# RGS22, Regulator of G-protein signaling 22 in Homo sapiens

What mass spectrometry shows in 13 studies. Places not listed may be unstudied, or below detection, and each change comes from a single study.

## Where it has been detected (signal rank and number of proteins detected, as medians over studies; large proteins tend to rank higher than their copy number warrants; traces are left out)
• adrenal gland; no. 1100 of 6300 (1 study)
• tumor interstitial fluid; no. 970 of 2200 (1 study)
• sperm; no. 1500 of 4500 (6 studies, 430 to 2200)
• VL-17A cells; no. 2200 of 6100 (1 study)
• melanoma cells; no. 4300 of 7400 (1 study)
• iPSC-derived macrophages; no. 5400 of 9100 (1 study)

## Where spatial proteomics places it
• nucleus; NCI-H1975 cells

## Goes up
• DON vs untreated [human U1 promonocytic cells latently infected with HIV-1]: 1.9× (n=3)
• DON plus prostratin vs untreated [human U1 promonocytic cells latently infected with HIV-1]: 1.8× (n=3)

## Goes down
• prostratin vs untreated [human U1 promonocytic cells latently infected with HIV-1]: 1.3× (n=3)
• DON plus prostratin vs untreated [human U937 promonocytic cells]: 1.5× (n=3)